Serum acidic metabolites immediately after a race walk versus before, in male athletes (negative-mode LC-MS)

Male student race walkers gave fasting serum in the morning before a race walk and again immediately after finishing. Untargeted reversed-phase LC-MS in negative mode measured organic acids, fatty acids, bile acids and related compounds. Endurance exercise stimulates lipolysis in adipose tissue, releasing free fatty acids and glycerol to fuel muscle.

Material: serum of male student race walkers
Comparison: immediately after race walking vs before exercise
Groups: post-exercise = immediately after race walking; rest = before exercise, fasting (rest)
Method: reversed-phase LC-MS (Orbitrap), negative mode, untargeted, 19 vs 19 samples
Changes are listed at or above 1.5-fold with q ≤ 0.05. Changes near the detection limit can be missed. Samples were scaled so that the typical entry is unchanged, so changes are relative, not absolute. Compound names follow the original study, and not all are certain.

Of 220 compounds compared, 27 were higher and 6 lower in “post-exercise” than in “rest”.

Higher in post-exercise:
Oleic acid  3.2-fold, q=4e-10
Stearidonic acid  2.8-fold, q=0.004
Linoleic acid  2.8-fold, q=8e-10
FA 20:1  2.7-fold, q=2e-08
Glycerol  2.5-fold, q=2e-08
FA 22:2  2.3-fold, q=7e-06
FA 17:1  2.3-fold, q=2e-08
FA 20:2  2.2-fold, q=3e-07
FA 24:6  2.1-fold, q=0.0006
FA 19:1  2.1-fold, q=2e-06
5-HETE  2-fold, q=1e-05
Palmitic acid  2-fold, q=2e-08
15-HETE  1.9-fold, q=8e-05
3-Hydroxystearic acid  1.9-fold, q=1e-07
2-Hydroxybutyric acid or 3-Hydroxybutyric acid  1.9-fold, q=9e-05
FA 16:2  1.8-fold, q=5e-07
FA 12:1  1.8-fold, q=0.01
FA 10:1  1.8-fold, q=0.002
FA 20:3  1.8-fold, q=1e-05
Heptadecanoic acid  1.8-fold, q=3e-06
alpha-Linolenic acid  1.7-fold, q=4e-06
Dodecanedioic acid  1.7-fold, q=0.02
Methylhexadecanoic acid  1.7-fold, q=0.0001
Hexadecanedioic acid  1.6-fold, q=0.02
11-HETE  1.6-fold, q=0.001
Docosapentaenoic acid  1.6-fold, q=0.003
3-Hydroxymyristic acid  1.5-fold, q=3e-05

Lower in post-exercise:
Chenodeoxycholic acid  2.6-fold, q=0.01
Glycocholic acid  2.2-fold, q=0.02
Taurodeoxycholic acid  2.1-fold, q=0.05
Glycochenodeoxycholic acid  1.9-fold, q=0.04
LPA 18:2  1.6-fold, q=0.0001
LPA 20:4  1.6-fold, q=3e-07

The rises are dominated by free fatty acids, saturated, mono- and polyunsaturated, together with glycerol, a clear lipolysis signature; hydroxyeicosatetraenoic acids (5-, 11-, 15-HETE) and a hydroxybutyrate (isomer not resolved) also increase. Several conjugated and unconjugated bile acids and lysophosphatidic acids fall. Some haemoconcentration during exercise may add a general upward shift.